**Protein PilJ (pilJ), Pseudomonas putida [Q88D39]**

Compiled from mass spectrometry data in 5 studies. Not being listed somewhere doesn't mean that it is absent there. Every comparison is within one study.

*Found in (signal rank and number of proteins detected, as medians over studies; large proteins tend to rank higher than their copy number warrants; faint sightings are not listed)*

- cultured cells: #1100 of 2100 (5 studies, 900 to 2500)

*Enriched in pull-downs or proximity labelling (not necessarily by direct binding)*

- PQQ2 probe vs native PQQ — Pseudomonas putida KT2440 cells labeled in situ and enriched on streptavidin — 2x (n=4)
- PQQ8 probe vs native PQQ — Pseudomonas putida KT2440 cells labeled in situ and enriched on streptavidin — 2.6x (n=4)
- PQQ4 probe vs native PQQ — Pseudomonas putida KT2440 cells labeled in situ and enriched on streptavidin — quantified only in PQQ4 probe (n=4)